# RRT14 (Regulator of rDNA transcription protein 14) in Saccharomyces cerevisiae

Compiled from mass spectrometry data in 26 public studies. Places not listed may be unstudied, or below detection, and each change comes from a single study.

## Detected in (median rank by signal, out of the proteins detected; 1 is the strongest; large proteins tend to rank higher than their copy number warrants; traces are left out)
- cultured cells	#2100 of 3600 (19 studies, middle half 1700 to 2300)

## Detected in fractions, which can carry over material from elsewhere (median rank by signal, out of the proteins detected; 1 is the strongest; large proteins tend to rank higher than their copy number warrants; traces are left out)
- cultured cells, chromatin	#510 of 4000 (1 study)

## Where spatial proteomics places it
- nucleus	yeast cells

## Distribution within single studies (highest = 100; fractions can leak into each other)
- fractions of cultured cells: ER membranes, Rtn1 immunoisolation 100, crude membranes 47, carbonate-washed membranes 27, whole 23
- fractions of cultured cells: 78,000 g pellet 100, 24,000 g pellet 72, 1,000 g pellet 51, 12,000 g pellet 46, down to 6,000 g pellet 37

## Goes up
- 2 h recovery vs YPE growth, wild type — Saccharomyces cerevisiae cells — 2.4-fold (n=3)

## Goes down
- nitrogen limitation (C/N 50) vs carbon limitation — Saccharomyces cerevisiae chemostat cultures at dilution rate 0.2 per hour — 1.6-fold (n=2)
- Zeocin vs untreated, in wild-type cells — chromatin fraction of alpha-factor G1-arrested Saccharomyces cerevisiae cells — 2.7-fold (n=3)
- Zeocin vs untreated, in wild-type cells — whole-cell extract of alpha-factor G1-arrested Saccharomyces cerevisiae cells — 1.4-fold (n=3)
- oleate vs glucose as carbon source — whole cells of Saccharomyces cerevisiae strain BY4741 — quantified only in glucose (n=4)

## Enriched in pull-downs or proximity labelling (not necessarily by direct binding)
- Prp43-TAP pull-down vs untagged control pull-down — TAP pull-downs from Saccharomyces cerevisiae BY4741 cells grown in YPD — 4.9-fold (n=4)
- Pwp2-GFP pull-down vs GFP alone, both with empty vector — GFP-Trap pull-downs from baker's yeast cells — quantified only in Pwp2 ev (n=4)
- Pwp2-GFP pull-down vs GFP alone, both with b2-DHFR clogger induced — GFP-Trap pull-downs from baker's yeast cells — quantified only in Pwp2 clogger (n=4)
- Utp18-GFP pull-down vs GFP alone, both with empty vector — GFP-Trap pull-downs from baker's yeast cells — quantified only in Utp18 ev (n=4)
- Utp18-GFP pull-down vs GFP alone, both with b2-DHFR clogger induced — GFP-Trap pull-downs from baker's yeast cells — quantified only in Utp18 clogger (n=4)

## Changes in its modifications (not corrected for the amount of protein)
- S44 phosphorylation (P40470): 8 days of starvation vs exponential growth, both untreated — Saccharomyces cerevisiae cells grown in SD medium — quantified only in day 8 untreated (n=3)
- S6 phosphorylation (P40470): nitrogen starvation vs exponential growth, wild type — Saccharomyces cerevisiae wild-type cells grown in synthetic dextrose complete medium — 1.8-fold lower (n=6)